# Endogenous peptides in mouse blood plasma

Naturally circulating peptides were extracted from mouse plasma without trypsin digestion and identified by mass spectrometry. The plasma peptidome contains fragments of abundant plasma proteins as well as peptides released from tissues, and the study set out to trace the latter back to their organs of origin.

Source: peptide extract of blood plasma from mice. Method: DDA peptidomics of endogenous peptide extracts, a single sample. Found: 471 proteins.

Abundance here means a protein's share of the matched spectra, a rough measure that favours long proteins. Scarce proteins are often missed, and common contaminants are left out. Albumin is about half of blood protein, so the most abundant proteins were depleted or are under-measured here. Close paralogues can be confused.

- Alb (Albumin) | 2.5%
- Fga (Fibrinogen alpha chain) | 1.7%
- Hbb-bs (Beta-globin) | 1.7%
- Ahsg (Alpha-2-HS-glycoprotein) | 1.7%
- Ambp (Protein AMBP) | 1.6%
- Hba-a1 (Alpha globin 1) | 1.5%
- Apoa2 (Apolipoprotein A-II) | 1.4%
- Scp2 (Sterol carrier protein 2) | 1.2%
- Cat (Catalase) | 1.2%
- Col1a2 (Collagen alpha-2(I) chain) | 0.91%
- C3 (Complement C3) | 0.91%
- Spp1 (Osteopontin) | 0.89%
- Cfb (Complement factor B) | 0.86%
- Apoc1 (Apolipoprotein C-I) | 0.83%
- Serpina1b (Alpha-1-antitrypsin 1-2) | 0.76%
- Col1a1 (Collagen alpha-1(I) chain) | 0.71%
- Apoa1 (Apolipoprotein A-I) | 0.71%
- Apob (Apolipoprotein B-100) | 0.68%
- Pah (Phenylalanine-4-hydroxylase) | 0.66%
- Ahnak (AHNAK nucleoprotein) | 0.63%
- Vim (Vimentin) | 0.61%
- H4c1 (Histone H4) | 0.61%
- Mug1 (Murinoglobulin-1) | 0.58%
- Serpina3k (Serine protease inhibitor A3K) | 0.58%
- Anxa1 (Annexin A1) | 0.58%
- Gsn (Gelsolin) | 0.56%
- Tubb5 (Tubulin beta-5 chain) | 0.53%
- Apoa4 (Apolipoprotein A-IV) | 0.53%
- Acta1 (Actin, alpha skeletal muscle) | 0.51%
- Dsp (Desmoplakin) | 0.46%
- Hmgb1 (High mobility group protein B1) | 0.43%
- Pzp (Pregnancy zone protein) | 0.4%
- Acaa1b (3-ketoacyl-CoA thiolase B, peroxisomal) | 0.38%
- Ech1 (Delta(3,5)-Delta(2,4)-dienoyl-CoA isomerase, mitochondrial) | 0.38%
- Itm2b (Integral membrane protein 2B) | 0.38%
- Tuba1b (Tubulin alpha-1B chain) | 0.38%
- Lrp1 (Prolow-density lipoprotein receptor-related protein 1) | 0.35%
- Cps1 (Carbamoyl-phosphate synthase [ammonia], mitochondrial) | 0.35%
- Eif4a1 (Eukaryotic initiation factor 4A-I) | 0.33%
- Bglap (Osteocalcin) | 0.33%
- Ctss (Cathepsin S) | 0.3%
- H2bc9 (Histone H2B type 1-H) | 0.3%
- Eef1a1 (Elongation factor 1-alpha 1) | 0.3%
- Clu (Clusterin) | 0.28%
- Rps27a (Ubiquitin-ribosomal protein eS31 fusion protein) | 0.28%
- P4hb (Protein disulfide-isomerase) | 0.28%
- Avp (Vasopressin-neurophysin 2-copeptin) | 0.28%
- Tf (Serotransferrin) | 0.28%
- Cyp2f2 (Cytochrome P450 2F2) | 0.28%
- Acox1 (Peroxisomal acyl-coenzyme A oxidase 1) | 0.28%
- Agt (Angiotensinogen) | 0.28%
- Sardh (Sarcosine dehydrogenase, mitochondrial) | 0.28%
- Serpinf2 (Alpha-2-antiplasmin) | 0.28%
- Col18a1 (Collagen alpha-1(XVIII) chain) | 0.28%
- Gpcpd1 (Glycerophosphocholine phosphodiesterase GPCPD1) | 0.28%
- Ugt2a3 (UDP-glucuronosyltransferase 2A3) | 0.28%
- Zyg11b (Protein zyg-11 homolog B) | 0.25%
- Tagln2 (Transgelin-2) | 0.25%
- Plin1 (Perilipin-1) | 0.25%
- Sec24c (SEC24 homolog C, COPII coat complex component) | 0.25%
- Apoc3 (Apolipoprotein C-III) | 0.25%
- Hsp90ab1 (Heat shock protein HSP 90-beta) | 0.25%
- H1-3 (Histone H1.3) | 0.25%
- Sel1l (Protein sel-1 homolog 1) | 0.23%
- Tmsb4x (Thymosin beta-4) | 0.23%
- Apoe (Apolipoprotein E) | 0.23%
- Slc27a5 (Long-chain fatty acid transport protein 5) | 0.23%
- Atrx (Transcriptional regulator ATRX) | 0.23%
- C8b (Complement component C8 beta chain) | 0.23%
- Mgmt (Methylated-DNA--protein-cysteine methyltransferase) | 0.23%
- Atp11c (Phospholipid-transporting ATPase 11C) | 0.23%
- Pygm (Glycogen phosphorylase, muscle form) | 0.23%
- Upp2 (Uridine phosphorylase 2) | 0.23%
- Marchf6 (E3 ubiquitin-protein ligase MARCHF6) | 0.23%
- Ufd1 (Ubiquitin recognition factor in ER-associated degradation protein 1) | 0.23%
- Bhmt (Betaine--homocysteine S-methyltransferase 1) | 0.23%
- Mgst1 (Microsomal glutathione S-transferase 1) | 0.2%
- Proc (Vitamin K-dependent protein C) | 0.2%
- Txndc5 (Thioredoxin domain-containing protein 5) | 0.2%
- Slc25a5 (ADP/ATP translocase 2) | 0.2%
- Cpt1a (Carnitine O-palmitoyltransferase 1, liver isoform) | 0.2%
- Mcts1 (Malignant T-cell-amplified sequence 1) | 0.2%
- Pdzk1 (Na(+)/H(+) exchange regulatory cofactor NHE-RF3) | 0.2%
- Bltp3b (Bridge-like lipid transfer protein family member 3B) | 0.2%
- Kng1 (Kininogen-1) | 0.2%
- Trip12 (E3 ubiquitin-protein ligase TRIP12) | 0.2%
- Vps13d (Vacuolar protein sorting 13D) | 0.2%
- Chgb (Secretogranin-1) | 0.2%
- Cyp2e1 (Cytochrome P450 2E1) | 0.2%
- Fabp1 (Fatty acid-binding protein, liver) | 0.2%
- Cyp2j5 (Cytochrome P450 2J5) | 0.2%
- Wdr45 (WD repeat domain phosphoinositide-interacting protein 4) | 0.2%
- Vcp (Transitional endoplasmic reticulum ATPase) | 0.2%
- Fxyd3 (FXYD domain-containing ion transport regulator 3) | 0.2%
- Glul (Glutamine synthetase) | 0.18%
- Retsat (All-trans-retinol 13,14-reductase) | 0.18%
- Cavin1 (Caveolae-associated protein 1) | 0.18%
- Nisch (Nischarin) | 0.18%
- Cfl1 (Cofilin-1) | 0.18%
- Acsl1 (Long-chain-fatty-acid--CoA ligase 1) | 0.18%
- Rpl23 (Large ribosomal subunit protein uL14) | 0.18%
- Nudt7 (Peroxisomal coenzyme A diphosphatase NUDT7) | 0.18%
- Ide (Insulin-degrading enzyme) | 0.18%
- Sec23a (Protein transport protein Sec23A) | 0.18%
- Apoc2 (Apolipoprotein C-II) | 0.18%
- Elovl3 (Very long chain fatty acid elongase 3) | 0.18%
- Apoh (Beta-2-glycoprotein 1) | 0.18%
- Smarca4 (SWI/SNF-related matrix-associated actin-dependent regulator of chromatin subfamily A member 4) | 0.18%
- Txnip (Thioredoxin-interacting protein) | 0.18%
- Bltp1 (Bridge-like lipid transfer protein family member 1) | 0.18%
- Sntb1 (Beta-1-syntrophin) | 0.18%
- H2ac4 (Histone H2A type 1-B) | 0.18%
- Exoc7 (Exocyst complex component 7) | 0.18%
- Cd74 (H-2 class II histocompatibility antigen gamma chain) | 0.18%
- Atl2 (Atlastin-2) | 0.18%
- Cyp2a12 (Cytochrome P450 2A12) | 0.18%
- Diaph2 (Protein diaphanous homolog 2) | 0.18%
- Svil (Supervillin) | 0.18%
- Rnf213 (E3 ubiquitin-protein ligase RNF213) | 0.18%
- Aamdc (Mth938 domain-containing protein) | 0.18%
- Ddi2 (Protein DDI1 homolog 2) | 0.18%
- Hspa8 (Heat shock cognate 71 kDa protein) | 0.18%
- Ufl1 (E3 UFM1-protein ligase 1) | 0.18%
- Rpl7 (Large ribosomal subunit protein uL30) | 0.18%
- Fbxl5 (F-box/LRR-repeat protein 5) | 0.15%
- Mustn1 (Musculoskeletal embryonic nuclear protein 1) | 0.15%
- Exosc4 (Exosome complex component RRP41) | 0.15%
- Eef2 (Elongation factor 2) | 0.15%
- Ttpa (Alpha-tocopherol transfer protein) | 0.15%
- Col3a1 (Collagen alpha-1(III) chain) | 0.15%
- R3hdm2 (R3H domain-containing protein 2) | 0.15%
- Hspd1 (60 kDa heat shock protein, mitochondrial) | 0.15%
- Calr (Calreticulin) | 0.15%
- H1-0 (Histone H1.0) | 0.15%
- Gpld1 (Phosphatidylinositol-glycan-specific phospholipase D) | 0.15%
- Tmem135 (Transmembrane protein 135) | 0.15%
- Entpd5 (Ectonucleoside triphosphate diphosphohydrolase 5) | 0.15%
- Sds (L-serine dehydratase/L-threonine deaminase) | 0.15%
- Dpys (Dihydropyrimidinase) | 0.15%
- Cyp4f13 (Cytochrome P450, family 4, subfamily f, polypeptide 13) | 0.15%
- Ugp2 (UTP--glucose-1-phosphate uridylyltransferase) | 0.15%
- Pum1 (Pumilio homolog 1) | 0.15%
- A1cf (APOBEC1 complementation factor) | 0.15%
- Mybpc2 (Myosin-binding protein C, fast-type) | 0.15%
- Try4 (Trypsin-4) | 0.15%
- Aldoa (Fructose-bisphosphate aldolase A) | 0.15%
- Gapdh (Glyceraldehyde-3-phosphate dehydrogenase) | 0.15%
- Tnnc2 (Troponin C, skeletal muscle) | 0.15%
- Hadh (Hydroxyacyl-coenzyme A dehydrogenase, mitochondrial) | 0.15%
- Nadk2 (NAD kinase 2, mitochondrial) | 0.15%
- Dcn (Decorin) | 0.15%
- Ppm1b (Protein phosphatase 1B) | 0.15%
- Mob2 (MOB kinase activator 2) | 0.15%
- Gm6793 (Heterogeneous nuclear ribonucleoprotein A3) | 0.15%
- Trappc3 (Trafficking protein particle complex subunit 3) | 0.15%
- Prpf8 (Pre-mRNA-processing-splicing factor 8) | 0.15%
- Gck (Hexokinase-4) | 0.15%
- Stradb (STE20-related kinase adapter protein beta) | 0.15%
- Rps15 (Small ribosomal subunit protein uS19) | 0.15%
- Ppia (Peptidyl-prolyl cis-trans isomerase A) | 0.15%
- Pbxip1 (Pre-B-cell leukemia transcription factor-interacting protein 1) | 0.15%
- Esrp2 (Epithelial splicing regulatory protein 2) | 0.15%
- Rpn1 (Dolichyl-diphosphooligosaccharide--protein glycosyltransferase subunit 1) | 0.15%
- Ilk (Scaffold protein ILK) | 0.15%
- Stmn1 (Stathmin) | 0.15%
- Babam1 (BRISC and BRCA1-A complex member 1) | 0.15%
- Eif1 (Eukaryotic translation initiation factor 1) | 0.15%
- Reep3 (Receptor expression-enhancing protein 3) | 0.15%
- Vmp1 (Vacuole membrane protein 1) | 0.15%
- Ankrd28 (Serine/threonine-protein phosphatase 6 regulatory ankyrin repeat subunit A) | 0.15%
- Csde1 (Cold shock domain-containing protein E1) | 0.15%
- Psmb5 (Proteasome subunit beta type-5) | 0.15%
- Nt5dc1 (5'-nucleotidase domain-containing protein 1) | 0.13%
- Ptgr3 (Prostaglandin reductase-3) | 0.13%
- H1-2 (Histone H1.2) | 0.13%
- Etnppl (Ethanolamine-phosphate phospho-lyase) | 0.13%
- C4b (Complement C4-B) | 0.13%
- Itih1 (Inter-alpha-trypsin inhibitor heavy chain H1) | 0.13%
- Hnrnpk (Heterogeneous nuclear ribonucleoprotein K) | 0.13%
- Ctnnb1 (Catenin beta-1) | 0.13%
- Naxd (ATP-dependent (S)-NAD(P)H-hydrate dehydratase) | 0.13%
- Rae1 (mRNA export factor) | 0.13%
- Flnb (Filamin-B) | 0.13%
- Snta1 (Alpha-1-syntrophin) | 0.13%
- Usp9x (Ubiquitin carboxyl-terminal hydrolase 9X) | 0.13%
- Cfh (Complement factor H) | 0.13%
- Itprid2 (Protein ITPRID2) | 0.13%
- Itih4 (Inter alpha-trypsin inhibitor, heavy chain 4) | 0.13%
- Amelx (Amelogenin, X isoform) | 0.13%
- Sptbn1 (Spectrin beta chain, non-erythrocytic 1) | 0.13%
- Tut1 (Speckle targeted PIP5K1A-regulated poly(A) polymerase) | 0.13%
- Prpsap1 (Phosphoribosyl pyrophosphate synthase-associated protein 1) | 0.13%
- Pdpk1 (3-phosphoinositide-dependent protein kinase 1) | 0.13%
- Arpc4 (Actin-related protein 2/3 complex subunit 4) | 0.13%
- Amy2a5 (Pancreatic alpha-amylase 2a5) | 0.13%
- Slc2a2 (Solute carrier family 2, facilitated glucose transporter member 2) | 0.13%
- Pkn1 (Serine/threonine-protein kinase N1) | 0.13%
- Tpi1 (Triosephosphate isomerase) | 0.13%
- Ap3b1 (AP-3 complex subunit beta-1) | 0.13%
- Pdia4 (Protein disulfide-isomerase A4) | 0.13%
- Eno1 (Alpha-enolase) | 0.13%
- Mmut (Methylmalonyl-CoA mutase, mitochondrial) | 0.13%
- F2 (Prothrombin) | 0.13%
- H2bu2 (H2B.U histone 2) | 0.13%
- Cyp3a25 (Cytochrome P450 3A25) | 0.13%
- Esr1 (Estrogen receptor) | 0.13%
- Ces3a (Carboxylesterase 3A) | 0.13%
- Lamp2 (Lysosome-associated membrane glycoprotein 2) | 0.13%
- Cox6c (Cytochrome c oxidase subunit 6C) | 0.13%
- Col6a2 (Collagen alpha-2(VI) chain) | 0.13%
- Rbm45 (RNA-binding protein 45) | 0.13%
- Nup93 (Nuclear pore complex protein Nup93) | 0.13%
- Dtx2 (Probable E3 ubiquitin-protein ligase DTX2) | 0.13%
- Tspan31 (Tetraspanin-31) | 0.13%
- Abcb8 (Mitochondrial potassium channel ATP-binding subunit) | 0.13%
- Pigk (GPI-anchor transamidase) | 0.13%
- Cmtr1 (Cap-specific mRNA (nucleoside-2'-O-)-methyltransferase 1) | 0.13%
- Hnrnpa1 (Heterogeneous nuclear ribonucleoprotein A1) | 0.13%
- Vtn (Vitronectin) | 0.13%
- Sec14l4 (SEC14-like protein 4) | 0.13%
- Acot12 (Acetyl-coenzyme A thioesterase) | 0.13%
- Uox (Uricase) | 0.13%
- Idh1 (Isocitrate dehydrogenase [NADP] cytoplasmic) | 0.13%
- Acat1 (Acetyl-CoA acetyltransferase, mitochondrial) | 0.13%
- Get3 (ATPase GET3) | 0.13%
- Igkc (Immunoglobulin kappa constant) | 0.13%
- Clpb (Mitochondrial disaggregase) | 0.13%
- Phospho2 (Pyridoxal phosphate phosphatase PHOSPHO2) | 0.1%
- Gon4l (GON-4-like protein) | 0.1%
- Riox2 (Ribosomal oxygenase 2) | 0.1%
- Arid5b (AT-rich interactive domain-containing protein 5B) | 0.1%
- Ca8 (Carbonic anhydrase-related protein) | 0.1%
- C9 (Complement component C9) | 0.1%
- Cdc42bpb (Serine/threonine-protein kinase MRCK beta) | 0.1%
- Rorc (Nuclear receptor ROR-gamma) | 0.1%
- Sdr42e1 (Short-chain dehydrogenase/reductase family 42E member 1) | 0.1%
- Metap1 (Methionine aminopeptidase 1) | 0.1%
- Igfals (Insulin-like growth factor-binding protein complex acid labile subunit) | 0.1%
- Herc2 (E3 ubiquitin-protein ligase HERC2) | 0.1%
- Echdc2 (Enoyl-CoA hydratase domain-containing protein 2, mitochondrial) | 0.1%
- Shprh (E3 ubiquitin-protein ligase SHPRH) | 0.1%
- Ythdf3 (YTH domain-containing family protein 3) | 0.1%
- Ubfd1 (Ubiquitin domain-containing protein UBFD1) | 0.1%
- Actr2 (Actin-related protein 2) | 0.1%
- Eprs1 (Bifunctional glutamate/proline--tRNA ligase) | 0.1%
- Hnrnpab (Heterogeneous nuclear ribonucleoprotein A/B) | 0.1%
- Pnrc1 (Proline-rich nuclear receptor coactivator 1) | 0.1%
- Dna2 (DNA replication ATP-dependent helicase/nuclease DNA2) | 0.1%
- Trip11 (Thyroid hormone receptor interactor 11) | 0.1%
- Mucl2 (Mucin-like protein 2) | 0.1%
- Qsox1 (Sulfhydryl oxidase 1) | 0.1%
- Rbm3 (RNA-binding protein 3) | 0.1%
- Cideb (Lipid transferase CIDEB) | 0.1%
- Slc35d1 (Nucleotide sugar transporter SLC35D1) | 0.1%
- Psmb1 (Proteasome subunit beta type-1) | 0.1%
- Elavl1 (ELAV-like protein 1) | 0.1%
- Thrap3 (Thyroid hormone receptor-associated protein 3) | 0.1%
- Ggcx (Vitamin K-dependent gamma-carboxylase) | 0.1%
- Trmt112 (Multifunctional methyltransferase subunit TRM112-like protein) | 0.1%
- Abce1 (ATP-binding cassette sub-family E member 1) | 0.1%
- Smc3 (Structural maintenance of chromosomes protein 3) | 0.1%
- Tmbim6 (Bax inhibitor 1) | 0.1%
- Hnf4a (Hepatocyte nuclear factor 4-alpha) | 0.1%
- Taf6 (Transcription initiation factor TFIID subunit 6) | 0.1%
- Wdr82 (WD repeat-containing protein 82) | 0.1%
- Gss (Glutathione synthetase) | 0.1%
- Itih2 (Inter-alpha-trypsin inhibitor heavy chain H2) | 0.1%
- Cyp2d22 (Cytochrome P450) | 0.1%
- Trappc5 (Trafficking protein particle complex subunit 5) | 0.1%
- Ccdc22 (Coiled-coil domain-containing protein 22) | 0.1%
- Aldh9a1 (4-trimethylaminobutyraldehyde dehydrogenase) | 0.1%
- Elovl2 (Very long chain fatty acid elongase 2) | 0.1%
- Fxyd1 (Phospholemman) | 0.1%
- Prkdc (DNA-dependent protein kinase catalytic subunit) | 0.1%
- Dhdh (Trans-1,2-dihydrobenzene-1,2-diol dehydrogenase) | 0.1%
- Dnase2b (Deoxyribonuclease-2-beta) | 0.1%
- Bltp3a (MKIAA4127 protein) | 0.1%
- Plekha6 (Pleckstrin homology domain-containing family A member 6) | 0.1%
- Mfn2 (Mitofusin-2) | 0.1%
- Slc1a2 (Excitatory amino acid transporter 2) | 0.1%
- Pc (Pyruvate carboxylase, mitochondrial) | 0.1%
- Slc25a13 (Electrogenic aspartate/glutamate antiporter SLC25A13, mitochondrial) | 0.1%
- Crot (Peroxisomal carnitine O-octanoyltransferase) | 0.1%
- Slc3a2 (Amino acid transporter heavy chain SLC3A2) | 0.1%
- Fasn (Fatty acid synthase) | 0.1%
- Mttp (Microsomal triglyceride transfer protein large subunit) | 0.1%
- Edf1 (Endothelial differentiation-related factor 1) | 0.1%
- Asgr1 (Asialoglycoprotein receptor 1) | 0.1%
- Hadha (Trifunctional enzyme subunit alpha, mitochondrial) | 0.1%
- Atp5f1a (ATP synthase F(1) complex subunit alpha, mitochondrial) | 0.1%
- Hmgcs2 (Hydroxymethylglutaryl-CoA synthase, mitochondrial) | 0.1%
- Aldob (Fructose-bisphosphate aldolase B) | 0.1%
- Trap1 (Heat shock protein 75 kDa, mitochondrial) | 0.1%
- Cluh (Clustered mitochondria protein homolog) | 0.1%
- B2m (Beta-2-microglobulin) | 0.1%
- Vwa8 (von Willebrand factor A domain-containing protein 8) | 0.1%
- Aars1 (Alanine--tRNA ligase, cytoplasmic) | 0.1%
- Abcg2 (Broad substrate specificity ATP-binding cassette transporter ABCG2) | 0.1%
- Ywhae (14-3-3 protein epsilon) | 0.1%
- Cdv3 (Protein CDV3) | 0.1%
- Prdx6 (Peroxiredoxin-6) | 0.1%
- Sord (Sorbitol dehydrogenase) | 0.1%
- Ywhaz (14-3-3 protein zeta/delta) | 0.1%
- Eci2 (Enoyl-CoA delta isomerase 2) | 0.1%
- Rps3 (Small ribosomal subunit protein uS3) | 0.1%
- Samm50 (Sorting and assembly machinery component 50 homolog) | 0.1%
- H3-3a (Histone H3.3) | 0.1%
- Ap1g1 (AP-1 complex subunit gamma-1) | 0.1%
- Gsta3 (Glutathione S-transferase A3) | 0.1%
- Gamt (Guanidinoacetate N-methyltransferase) | 0.1%
- Got1 (Aspartate aminotransferase, cytoplasmic) | 0.1%
- Hamp2 (Hepcidin-2) | 0.1%
- Calm1 (Calmodulin-1) | 0.1%
- Hnrnpa2b1 (Heterogeneous nuclear ribonucleoproteins A2/B1) | 0.1%
- Canx (Calnexin) | 0.1%
- Mars1 (Methionine--tRNA ligase, cytoplasmic) | 0.1%
- Cryz (Quinone oxidoreductase) | 0.1%
- Msra (Mitochondrial peptide methionine sulfoxide reductase) | 0.1%
- Mrpl52 (Large ribosomal subunit protein mL52) | 0.1%
- Ctnna1 (Catenin alpha-1) | 0.1%
- Aifm2 (Ferroptosis suppressor protein 1) | 0.1%
- Ptbp1 (Polypyrimidine tract-binding protein 1) | 0.1%
- Cth (Cystathionine gamma-lyase) | 0.1%
- Pomc (Pro-opiomelanocortin) | 0.1%
- Tmt1b (Thiol S-methyltransferase TMT1B) | 0.1%
- Tppp3 (Tubulin polymerization-promoting protein family member 3) | 0.1%
- Pds5b (Sister chromatid cohesion protein PDS5 homolog B) | 0.1%
- Aco1 (Cytoplasmic aconitate hydratase) | 0.1%
- Pygl (Glycogen phosphorylase, liver form) | 0.1%
- Cstb (Cystatin-B) | 0.1%
- Nploc4 (Nuclear protein localization protein 4 homolog) | 0.1%
- Cpn1 (Carboxypeptidase N catalytic chain) | 0.1%
- Tmpo (Lamina-associated polypeptide 2, isoforms beta/delta/epsilon/gamma) | 0.1%
- Pten (Phosphatidylinositol 3,4,5-trisphosphate 3-phosphatase and dual-specificity protein phosphatase PTEN) | 0.1%
- Mgp (Matrix Gla protein) | 0.1%
- Elovl5 (Very long chain fatty acid elongase 5) | 0.1%
- Uba1 (Ubiquitin-like modifier-activating enzyme 1) | 0.1%
- C1rb (Complement C1r-B subcomponent) | 0.1%
- C8a (Complement component C8 alpha chain) | 0.1%
- Rpl11 (Large ribosomal subunit protein uL5) | 0.1%
- Acy1 (Aminoacylase-1) | 0.1%
- Sec31a (Protein transport protein Sec31A) | 0.1%
- Hnrnpd (Heterogeneous nuclear ribonucleoprotein D0) | 0.1%
- Phykpl (5-phosphohydroxy-L-lysine phospho-lyase) | 0.1%
- Fmo5 (Flavin-containing monooxygenase 5) | 0.1%
- Snd1 (Staphylococcal nuclease domain-containing protein 1) | 0.076%
- Serbp1 (SERPINE1 mRNA-binding protein 1) | 0.076%
- Psmd3 (26S proteasome non-ATPase regulatory subunit 3) | 0.076%
- Gstm2 (Glutathione S-transferase Mu 2) | 0.076%
- Hpd (4-hydroxyphenylpyruvate dioxygenase) | 0.076%
- Igfbp5 (Insulin-like growth factor-binding protein 5) | 0.076%
- Eef1g (Elongation factor 1-gamma) | 0.076%
- Cyp3a11 (Cytochrome P450 3A11) | 0.076%
- Ndufs7 (NADH dehydrogenase [ubiquinone] iron-sulfur protein 7, mitochondrial) | 0.076%
- Rps18 (Small ribosomal subunit protein uS13) | 0.076%
- Lonp2 (Lon protease homolog 2, peroxisomal) | 0.076%
- Ldha (L-lactate dehydrogenase A chain) | 0.076%
- Ero1b (ERO1-like protein beta) | 0.076%
- Ssr3 (Translocon-associated protein subunit gamma) | 0.076%
- Dync1h1 (Cytoplasmic dynein 1 heavy chain 1) | 0.076%
- Got2 (Aspartate aminotransferase, mitochondrial) | 0.076%
- Polb (DNA polymerase beta) | 0.076%
- Notum (Palmitoleoyl-protein carboxylesterase NOTUM) | 0.076%
- Mtmr6 (Phosphatidylinositol-3,5-bisphosphate 3-phosphatase MTMR6) | 0.076%
- Nelfcd (Negative elongation factor D) | 0.076%
- Exosc5 (Exosome complex component RRP46) | 0.076%
- Pgm3 (Phosphoacetylglucosamine mutase) | 0.076%
- Tfip11 (Tuftelin-interacting protein 11) | 0.076%
- Tfr2 (Transferrin receptor protein 2) | 0.076%
- Tlr5 (Toll-like receptor 5) | 0.076%
- Clcn2 (Chloride channel protein 2) | 0.076%
- Ptges3 (Prostaglandin E synthase 3) | 0.076%
- Angptl4 (Angiopoietin-related protein 4) | 0.076%
- Clic1 (Chloride intracellular channel protein 1) | 0.076%
- Ehhadh (Peroxisomal bifunctional enzyme) | 0.076%
- Ggnbp2 (Gametogenetin-binding protein 2) | 0.076%
- Wipi2 (WD repeat domain phosphoinositide-interacting protein 2) | 0.076%
- Cdk6 (Cyclin-dependent kinase 6) | 0.076%
- Ripk1 (Receptor-interacting serine/threonine-protein kinase 1) | 0.076%
- Acly (ATP-citrate synthase) | 0.076%
- Iqgap2 (Ras GTPase-activating-like protein IQGAP2) | 0.076%
- Maob (Amine oxidase [flavin-containing] B) | 0.076%
- Arg1 (Arginase-1) | 0.076%
- Etfa (Electron transfer flavoprotein subunit alpha, mitochondrial) | 0.076%
- Adh1 (Alcohol dehydrogenase 1) | 0.076%
- Aco2 (Aconitate hydratase, mitochondrial) | 0.076%
- Tnnt3 (Troponin T, fast skeletal muscle) | 0.076%
- Anpep (Aminopeptidase N) | 0.076%
- Ass1 (Argininosuccinate synthase) | 0.076%
- Fyb2 (FYN-binding protein 2) | 0.076%
- Virma (Protein virilizer homolog) | 0.076%
- Map3k5 (Mitogen-activated protein kinase kinase kinase 5) | 0.076%
- Pitpnm1 (Membrane-associated phosphatidylinositol transfer protein 1) | 0.076%
- Atp9a (Probable phospholipid-transporting ATPase IIA) | 0.076%
- Slc25a3 (Solute carrier family 25 member 3) | 0.076%
- Nsmf (NMDA receptor synaptonuclear signaling and neuronal migration factor) | 0.076%
- Snap23 (Synaptosomal-associated protein 23) | 0.076%
- Eppk1 (Epiplakin) | 0.076%
- Masp2 (Mannan-binding lectin serine protease 2) | 0.076%
- Mms19 (MMS19 nucleotide excision repair protein homolog) | 0.076%
- Arsa (Arylsulfatase A) | 0.076%
- Fggy (FGGY carbohydrate kinase domain-containing protein) | 0.076%
- Dpyd (Dihydropyrimidine dehydrogenase [NADP(+)]) | 0.076%
- Aarsd1 (Alanyl-tRNA editing protein Aarsd1) | 0.076%
- Hsd17b11 (Estradiol 17-beta-dehydrogenase 11) | 0.076%
- Decr2 (Peroxisomal 2,4-dienoyl-CoA reductase [(3E)-enoyl-CoA-producing]) | 0.076%
- Cyp4a12a (Cytochrome P450 4A12A) | 0.076%
- Chmp1b1 (Charged multivesicular body protein 1B1) | 0.076%
- Por (NADPH--cytochrome P450 reductase) | 0.076%
- Hipk3 (Homeodomain-interacting protein kinase 3) | 0.076%
- Serpinb9 (Leukocyte elastase inhibitor) | 0.076%
- Pid1 (PTB-containing, cubilin and LRP1-interacting protein) | 0.076%
- Atp5mg (ATP synthase F(0) complex subunit g, mitochondrial) | 0.076%
- Aprt (Adenine phosphoribosyltransferase) | 0.076%
- Birc6 (Dual E2 ubiquitin-conjugating enzyme/E3 ubiquitin-protein ligase BIRC6) | 0.076%
- Trpc4ap (Short transient receptor potential channel 4-associated protein) | 0.076%
- Asns (Asparagine synthetase [glutamine-hydrolyzing]) | 0.076%
- Cyp2c37 (Cytochrome P450 2C37) | 0.076%
- Chmp2a (Charged multivesicular body protein 2a) | 0.076%
- Cert1 (Ceramide transfer protein) | 0.076%
- Picalm (Phosphatidylinositol-binding clathrin assembly protein) | 0.076%
- Gcn1 (Stalled ribosome sensor GCN1) | 0.076%
- Wbp2 (WW domain-binding protein 2) | 0.076%
- Eif2s3x (Eukaryotic translation initiation factor 2 subunit 3, X-linked) | 0.076%
- Adk (Adenosine kinase) | 0.076%
- Ankfy1 (Rabankyrin-5) | 0.076%
- Vps26b (Vacuolar protein sorting-associated protein 26B) | 0.076%
- Cyp2c67 (Cytochrome P450, family 2, subfamily c, polypeptide 67) | 0.076%
- Hectd3 (E3 ubiquitin-protein ligase HECTD3) | 0.076%
- Rab10 (Ras-related protein Rab-10) | 0.076%
- Pdcd5 (Programmed cell death protein 5) | 0.076%
- Ctnnd1 (Catenin delta-1) | 0.076%
- Gk (Glycerol kinase) | 0.076%
- Stbd1 (Starch-binding domain-containing protein 1) | 0.076%
- Cartpt (Cocaine- and amphetamine-regulated transcript protein) | 0.076%
- Gsr (Glutathione reductase, mitochondrial) | 0.076%
- Adam10 (Disintegrin and metalloproteinase domain-containing protein 10) | 0.076%
- Rdx (Radixin) | 0.076%
- Atg2a (Autophagy-related protein 2 homolog A) | 0.076%
- Phb1 (Prohibitin 1) | 0.076%
- Agl (Glycogen debranching enzyme) | 0.076%
- Ppp1cc (Serine/threonine-protein phosphatase PP1-gamma catalytic subunit) | 0.076%
- Inpp5k (Inositol polyphosphate 5-phosphatase K) | 0.076%
- Hnrnpm (Heterogeneous nuclear ribonucleoprotein M) | 0.076%
- Hspb8 (Heat shock protein beta-8) | 0.076%
- Pals1 (Protein PALS1) | 0.076%
- Fcgr2 (Low affinity immunoglobulin gamma Fc region receptor II) | 0.076%
- Ttr (Transthyretin) | 0.076%
- Actn4 (Alpha-actinin-4) | 0.076%
- Ugt2b1 (UDP-glucuronosyltransferase) | 0.076%
- Abat (4-aminobutyrate aminotransferase, mitochondrial) | 0.076%
- Dynlrb1 (Dynein light chain roadblock-type 1) | 0.076%
- Myo18a (Unconventional myosin-XVIIIa) | 0.076%
- Uroc1 (Urocanate hydratase) | 0.076%
- Pink1 (Serine/threonine-protein kinase PINK1, mitochondrial) | 0.076%
- Cdo1 (Cysteine dioxygenase type 1) | 0.076%
- Etfb (Electron transfer flavoprotein subunit beta) | 0.076%
- Myadm (Myeloid-associated differentiation marker) | 0.076%
- Hspa1b (Heat shock 70 kDa protein 1B) | 0.076%
- Ldah (Lipid droplet-associated hydrolase) | 0.076%
- Pigr (Polymeric immunoglobulin receptor) | 0.076%
- Sars1 (Serine--tRNA ligase, cytoplasmic) | 0.076%
- Dennd5b (DENN domain-containing protein 5B) | 0.076%
- Psmc1 (26S proteasome regulatory subunit 4) | 0.076%
- Scaf11 (MKIAA3013 protein) | 0.076%
- Nubp2 (Cytosolic Fe-S cluster assembly factor NUBP2) | 0.076%
- Rab6a (Ras-related protein Rab-6A) | 0.076%
- Dpysl3 (Dihydropyrimidinase-related protein 3) | 0.076%
- Cops4 (COP9 signalosome complex subunit 4) | 0.076%
- Sntb2 (Beta-2-syntrophin) | 0.076%
- Rbm39 (RNA-binding protein 39) | 0.076%

Fragments of classic plasma proteins (albumin, fibrinogen, Ahsg, Ambp, apolipoproteins, complement) are joined by peptides from bone matrix (type I collagen, osteopontin, osteocalcin) and from intracellular liver enzymes such as Pah, Cps1 and Scp2. Haemoglobin and catalase fragments point to a red blood cell contribution, which can come from haemolysis during sampling. Values are each protein's share of the identified spectra, not absolute amounts.